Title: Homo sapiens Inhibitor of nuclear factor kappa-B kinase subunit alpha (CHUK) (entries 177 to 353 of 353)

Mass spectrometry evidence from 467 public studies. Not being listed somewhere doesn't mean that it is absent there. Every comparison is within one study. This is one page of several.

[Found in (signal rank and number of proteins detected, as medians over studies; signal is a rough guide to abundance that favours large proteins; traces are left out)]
fibroblasts [rank 3800 of 7200 (2 studies, 3100 to 4400)]
OCI-Ly1 cells [rank 4000 of 7900 (1 study)]
iPSC-derived neural cells [rank 4100 of 8300 (1 study)]
UM-UC-3 cells [rank 3200 of 5200 (1 study)]
kidney [rank 3600 of 6400 (1 study)]
HEK293 Flp-In cells [rank 4100 of 8400 (1 study)]
NCI-H1975 cells [rank 4000 of 7900 (1 study)]
prefrontal cortex [rank 4200 of 8500 (1 study)]
GAMG cells [rank 3800 of 7000 (2 studies, 3400 to 4100)]
intestinal organoid monolayers (Homo sapiens with microbial community) [rank 3600 of 6300 (1 study)]
MV4-11 cells [rank 3900 of 7400 (3 studies, 3400 to 4200)]
pancreatic cancer cells [rank 3800 of 7000 (2 studies, 3000 to 4600)]
iPSC-derived astrocytes (Homo sapiens with JC polyomavirus) [rank 4000 of 7600 (1 study)]
A549 cells [rank 3900 of 7300 (15 studies, middle half 3300 to 4600)]
glioma stem cells [rank 4200 of 8500 (2 studies, 3900 to 4500)]
Caco-2 cells (Homo sapiens with Severe acute respiratory syndrome coronavirus 2) [rank 3600 of 6300 (2 studies, 3400 to 3800)]
KM12C cells [rank 3800 of 6800 (1 study)]
RKO cells [rank 3700 of 6600 (4 studies, 1200 to 4200)]
iPSC-derived microglia [rank 3800 of 6700 (2 studies, 3100 to 4400)]
Caco-2 cells [rank 3900 of 7100 (2 studies, 3800 to 4000)]
IMR-90 cells [rank 4000 of 7500 (1 study)]
kidney tubular epithelial cells [rank 4500 of 9200 (1 study)]
OECM-1 cells [rank 3800 of 6700 (1 study)]
placenta barrier model [rank 3900 of 7000 (1 study)]
Ewing sarcoma cells [rank 4000 of 7300 (1 study)]
MFM223 and MDA-MB-231 cells [rank 3900 of 6900 (1 study)]
HPAC cells [rank 3700 of 6100 (1 study)]
A549-ACE2 cells (Homo sapiens with Severe acute respiratory syndrome coronavirus 2) [rank 3600 of 5700 (2 studies, 3500 to 3600)]
A549-ACE2 cells [rank 3600 of 5700 (2 studies, 3300 to 3900)]
QBI-293 cells [rank 4000 of 7000 (1 study)]
dermal fibroblasts [rank 3900 of 6400 (3 studies, 3600 to 5100)]
H441 cells [rank 4200 of 7700 (2 studies, 4000 to 4400)]
HaCaT cells [rank 4400 of 8400 (3 studies, 3200 to 4700)]
embryonic stem cells [rank 4600 of 9000 (3 studies, 3100 to 4700)]
A375R cells [rank 3600 of 5600 (1 study)]
iPSC-derived neurons [rank 4400 of 8200 (2 studies, 4000 to 4800)]
anterior lens capsule [rank 3600 of 5500 (1 study)]
Hep3B2.1-7 cells [rank 3900 of 6600 (1 study)]
pancreatic islets [rank 3700 of 5800 (2 studies, 3300 to 4200)]
HUVEC [rank 3900 of 6500 (5 studies, 2800 to 4900)]
naive T cells [rank 3600 of 5400 (1 study)]
U-87 MG cells [rank 4200 of 7400 (1 study)]
induced pluripotent stem cells [rank 4400 of 7900 (8 studies, middle half 3700 to 4500)]
memory T cells [rank 3600 of 5500 (1 study)]
KM12L4a cells [rank 3700 of 5600 (1 study)]
skin organoid epidermis [rank 4100 of 7100 (1 study)]
Calu-3 cells (Homo sapiens with Severe acute respiratory syndrome coronavirus 2) [rank 4300 of 7400 (1 study)]
jejunal enteroids [rank 4100 of 6700 (1 study)]
jejunal enterocytes [rank 3900 of 6200 (1 study)]
pericytes (Homo sapiens with Human immunodeficiency virus 1 with Severe acute respiratory syndrome coronavirus 2) [rank 4000 of 6500 (1 study)]
Mono-Mac-6 cells [rank 3900 of 6000 (1 study)]
bone marrow mesenchymal stromal cells [rank 3800 of 5800 (1 study)]
U251 cells [rank 4100 of 6600 (2 studies, 3400 to 4800)]
A549 cells (Homo sapiens with Human adenovirus C serotype 5) [rank 3800 of 5600 (1 study)]
SW480 cells [rank 4600 of 8200 (4 studies, 2800 to 5600)]
Merkel cell carcinoma xenograft tumor (Homo sapiens with Mus musculus) [rank 5300 of 11000 (1 study)]
pericytes (Homo sapiens with Severe acute respiratory syndrome coronavirus 2) [rank 4100 of 6500 (1 study)]
MM6 cells [rank 4000 of 5900 (1 study)]
pericytes [rank 4200 of 6500 (1 study)]
SK-N-BE(2) cells (Homo sapiens with Human alphaherpesvirus 3) [rank 3900 of 5600 (1 study)]
PC-3 cells [rank 4100 of 6300 (4 studies, 970 to 5500)]
pancreatic tumor [rank 4700 of 8200 (2 studies, 4500 to 4900)]
1BR3-hTERT cells [rank 4500 of 7400 (1 study)]
adrenal gland [rank 4100 of 6300 (1 study)]
head and neck squamous cell carcinoma tumor [rank 5000 of 9200 (1 study)]
SK-MEL-2 cells [rank 4200 of 6600 (1 study)]
mesenchymal stem cells [rank 4300 of 6900 (2 studies, 4300 to 4400)]
aortic endothelial cells [rank 4800 of 8600 (1 study)]
CD8+ CAR-T cells [rank 4200 of 6400 (1 study)]
HaCaT cells (Homo sapiens with Human alphaherpesvirus 1) [rank 4300 of 6600 (1 study)]
brain endothelial cells [rank 4800 of 8500 (1 study)]
lung endothelial cells [rank 4800 of 8500 (1 study)]
2-cell embryo [rank 4100 of 6100 (1 study)]
medulloblastoma [rank 4800 of 8200 (1 study)]
HAP1 cells [rank 4500 of 7200 (8 studies, middle half 4100 to 4800)]
KBM-7 cells [rank 4600 of 7500 (1 study)]
NCI-H660 cells [rank 5200 of 9500 (1 study)]
MIA PaCa-2 cells [rank 4400 of 7000 (3 studies, 3000 to 4600)]
ovarian tumor [rank 4700 of 7700 (2 studies, 4300 to 5000)]
A-498 cells [rank 4600 of 7400 (1 study)]
cardiac endothelial cells [rank 4900 of 8400 (1 study)]
CD4+ T cells [rank 4700 of 7700 (2 studies, 4200 to 5200)]
medulloblastoma tumor [rank 4900 of 8300 (1 study)]
LP-1 cells [rank 4800 of 8100 (1 study)]
synovial fibroblasts [rank 4100 of 6000 (1 study)]
BJ-5ta cells [rank 4300 of 6400 (1 study)]
Calu-3 cells [rank 4600 of 7400 (1 study)]
fibroblasts (Homo sapiens with human cytomegalovirus) [rank 4400 of 6600 (1 study)]
OPM-2 cells [rank 4800 of 8100 (1 study)]
LNCaP cells [rank 4200 of 6000 (1 study)]
AML cells [rank 4400 of 6600 (1 study)]
SKM-1 cells [rank 4200 of 6000 (1 study)]
endothelial colony forming cells [rank 4900 of 8300 (1 study)]
gastric cancer cell lines [rank 4700 of 7500 (1 study)]
NCI-H292 cells [rank 4200 of 6000 (1 study)]
kidney endothelial cells [rank 5000 of 8500 (1 study)]
LX-2 cells [rank 4600 of 7300 (2 studies)]
A431 cells [rank 4900 of 8000 (2 studies, 4800 to 4900)]
WM239A cells [rank 4600 of 7200 (1 study)]
AsPC-1 cells [rank 4500 of 6700 (1 study)]
lung [rank 5100 of 8800 (1 study)]
trophectoderm-like cells [rank 5100 of 8600 (1 study)]
iPSC-derived astrocytes [rank 4500 of 6900 (2 studies, 4400 to 4700)]
pancreatic neuroendocrine neoplasm [rank 4600 of 7000 (1 study)]
liver endothelial cells [rank 5100 of 8400 (1 study)]
MCF7 and T47D cells [rank 4800 of 7400 (1 study)]
fibroblasts (Homo sapiens with Human betaherpesvirus 5) [rank 4600 of 6900 (1 study)]
SW620 cells [rank 4700 of 7300 (2 studies, 4200 to 5200)]
valve interstitial cells [rank 4800 of 7600 (1 study)]
blood outgrowth endothelial cells [rank 5100 of 8300 (1 study)]
cerebral organoids [rank 4900 of 7700 (2 studies, 4800 to 4900)]
dermal microvascular endothelial cells [rank 4500 of 6500 (1 study)]
VCaP cells [rank 4800 of 7100 (1 study)]
LPS141 cells [rank 4600 of 6600 (1 study)]
cancer cell lines [rank 4800 of 6900 (2 studies, 4500 to 5000)]
cholangiocytes [rank 5200 of 7500 (1 study)]
SU.86.86 cells [rank 5400 of 7900 (1 study)]
cultured cancer cells [rank 5500 of 8300 (1 study)]
BLM cells [rank 5300 of 7700 (1 study)]
colorectal tumor [rank 6200 of 10000 (1 study)]
iPSC-derived macrophages [rank 6200 of 9100 (1 study)]
iPSC-derived cardiomyocytes [rank 6800 of 11000 (1 study)]

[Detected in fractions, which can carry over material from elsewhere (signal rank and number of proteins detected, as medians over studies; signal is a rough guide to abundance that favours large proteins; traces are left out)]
Jurkat cells, extracellular vesicles [rank 1200 of 4600 (1 study)]
fibroblasts, cytosol [rank 1600 of 6100 (1 study)]
metastatic melanoma tissue, extracellular vesicles [rank 1700 of 6000 (1 study)]
fibroblasts, cytosol (Homo sapiens with Murine respirovirus) [rank 1700 of 5900 (1 study)]

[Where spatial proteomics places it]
cytosol [HEK293 cells, SGBS adipocytes, SGBS preadipocytes, iNeurons, A549 cells]
cytosol, including cytoskeleton [HCC827 cells, MCF7 cells]

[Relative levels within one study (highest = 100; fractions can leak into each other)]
BT-549 cells 100, HCC1954 cells 82, HCC70 cells 72, LCC2 cells 72, down to HCC1569 cells 56
CAL-51 cells 100, T47D cells 81, MDA-MB-157 cells 74, HCC38 cells 63, down to BT-20 cells 31
COR-L24 cells 100, TT cells 77, SU.86.86 cells 12, KYSE-270 cells 1
HCT116 cells 100, HEK293T cells 69, RPE1 cells 58, U2OS cells 48
HuH-1 cells 100, PLC/PRF/5 cells 72, PH5CH hepatocytes 61, HLE cells 61, down to HuH-6 cells 19
Jurkat cells 100, NCI-H1975 cells 75, SK-MEL-147 cells 75, SK-MEL-2 cells 75, down to BLM cells 31
PANC-1 cells 100, Panc 10.05 cells 95, HPAC cells 71, AsPC-1 cells 45, down to SW1990 cells 2
fractions of MDA-MB-231 cells: blebbisomes 100, small extracellular vesicles 73, motile vesicles 55, large extracellular vesicles 23

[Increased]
human Calu-3 cells; SARS-CoV-2 infection (24 h) vs mock: 1.4x (n=3)
H9 human embryonic stem cells differentiating into induced neurons by NGN2 induction; day 1 vs day 0 of neuronal differentiation: 1.4x (n=2)
H9 human embryonic stem cells differentiating into induced neurons by NGN2 induction; day 2 vs day 0 of neuronal differentiation: 1.4x (n=2)
human iPSC-derived cells carrying doxycycline-inducible NGN2, cultured feeder-free; day 7 of neuronal induction vs undifferentiated iPSCs: 1.7x (n=3)
human iPSC-derived cells carrying doxycycline-inducible NGN2, cultured feeder-free; day 14 of neuronal induction vs undifferentiated iPSCs: 1.7x (n=3)
human K029A melanoma cells; chronic BRAF-inhibitor resistant vs parental, both DMSO-treated: 1.4x (n=3)
liver tissue from patients with hepatocellular carcinoma; hepatocellular carcinoma tumor vs adjacent non-tumor tissue: 2.2x (n=124)
immune cell-depleted cell pellets (tumor, hepatocyte and stromal cells) from liver tissue of patients with hepatocellular carcinoma; hepatocellular carcinoma tumor vs adjacent non-tumorous liver: 2.5x (n=29)
pancreatic cells differentiated in vitro from human embryonic stem cell line HUES8; day 59 duct-like organoids vs day 13 pancreatic progenitors: 1.4x (n=3)
human ReNcell neural stem cells differentiated into neurons; day 8 vs day 0 of neuronal induction, 2D culture: 1.4x (n=2)
human ReNcell neural stem cells differentiated into neurons; day 8 vs day 0 of neuronal induction, 3D culture: 1.5x (n=2)
human ReNcell neural stem cells differentiated into neurons; day 18 vs day 0 of neuronal induction, 3D culture: 1.6x (n=2)
human VL-17A cells (HepG2 derivative overexpressing alcohol dehydrogenase and CYP2E1); 100 mM ethanol for 48 h vs untreated: 2.5x (n=5)

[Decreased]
human A1847 ovarian cancer cells; thalidomide-degrader-resistant vs parental: 4.4x (n=4)
human A673 Ewing sarcoma cells with doxycycline-inducible EWSR1-FLI1 shRNA; doxycycline-induced EWSR1-FLI1 knockdown vs untreated: 1.6x (n=3)
primary B cells isolated from human peripheral blood and cultured; EBV infection (14 days) vs uninfected: 1.4x (n=3)
brain microvessels isolated from post-mortem human cortex; development group (neonates and infants) vs children and adults: 3.4x (n=10)
human HEK293T cells; cPDS vs untreated: 1.7x (n=5)
human HFF-1 foreskin fibroblasts; HCMV infection (72 h) vs mock, in wild-type cells: 1.9x (n=4)
proliferative early-passage human IMR90 lung fibroblasts; DMAG-17 (3 days) vs untreated: 9.2x (n=3)
laser-microdissected inner epidermis (excluding stratum corneum) of human skin biopsies; lesional psoriasis skin vs healthy control skin: 1.8x (n=8)
human K562 cells with SNORD91A gene inactivated; PMA vs untreated, in SNORD91A-inactivated cells: 1.8x (n=4)
human LNCaP prostate cancer cells vs human RWPE-1 benign prostate epithelial cells; LNCaP prostate cancer cells vs benign RWPE-1 cells, both in MEM: 1.6x (n=3)
human MHH-ES-1 Ewing sarcoma cells with doxycycline-inducible EWSR1-FLI1 shRNA; doxycycline-induced EWSR1-FLI1 knockdown vs untreated: 1.5x (n=3)
human RD-ES Ewing sarcoma cells with doxycycline-inducible EWSR1-FLI1 shRNA; doxycycline-induced EWSR1-FLI1 knockdown vs untreated: 2x (n=3)
human SH-SY5Y neuroblastoma cells; retinoic acid (7 days) vs vehicle: quantified only in vehicle 7 d (n=3)
PMA-differentiated human THP-1 macrophages vs human THP-1 cells; PMA-differentiated M0 macrophages vs undifferentiated THP-1 monocytes: 1.5x (n=3)

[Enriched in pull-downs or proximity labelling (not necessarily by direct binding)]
miniTURBO proximity-labeling pull-downs from human cells stably expressing HA-miniTURBO constructs; N-terminally tagged ULK1 proximity labeling vs HA-miniTURBO-GFP: 6.4x (n=3)
miniTURBO proximity-labeling pull-downs from human cells stably expressing HA-miniTURBO constructs; C-terminally tagged ULK1 proximity labeling vs HA-miniTURBO-GFP: 8.4x (n=3)
streptavidin pull-downs of miniTurbo proximity labelling in human Flp-In T-REx 293 cells; LYN-miniTurbo pull-down vs GFP-miniTurbo, both DMSO: 3.6x (n=3)
anti-GFP BiCAP pull-downs from human HEK293T cells co-expressing V1 and V2 constructs; FAM134B BiCAP pull-down vs control vector pull-down, both with Torin 1: 2.3x (n=3)
streptavidin pull-downs of biotinylated proteins from human HEK-293T cells transduced with lentiviral constructs; TurboID::SQSTM1 pull-down vs TurboID alone: 2.9x (n=4)
TNF receptor complexes pulled down with TNF from human melanoma cells; biotinylated TNF pulldown vs unlabeled TNF control: 51x (n=3)
streptavidin pull-downs from human SH-SY5Y cells stably expressing myc-APEX2-CCNF; APEX2-CCNF biotinylation with biotin-phenol vs without biotin-phenol: quantified only in with biotin-phenol (n=3)
streptavidin pull-downs of APEX-biotinylated proteins from tetracycline-induced human U2OS cells under sodium arsenate stress; G3BP1-APEX vs NES-APEX pull-down, both with QUMA-1 and arsenate stress: 3.6x (n=4)

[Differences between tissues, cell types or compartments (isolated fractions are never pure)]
Homo sapiens CD4+ T cells; nucleus vs cytosol, resting cells: 3.8x lower (n=3)
Homo sapiens CD4+ T cells; membrane/organelle fraction vs cytosol, resting cells: 3.4x lower (n=3)
Homo sapiens; foreskin fibroblasts vs HS980 embryonic stem cells: 1.4x higher (n=3)
Homo sapiens; HCT116 vs HCT15 cells, both with BSA vehicle: 1.6x higher (n=6)
Homo sapiens; HepG2 cells vs PH5CH hepatocytes: 1.7x lower (n=3)

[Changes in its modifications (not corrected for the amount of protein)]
S576 phosphorylation (O15111): human pancreatic tissue; pancreatic tumor vs non-tumor tissue: 4x higher (n=15)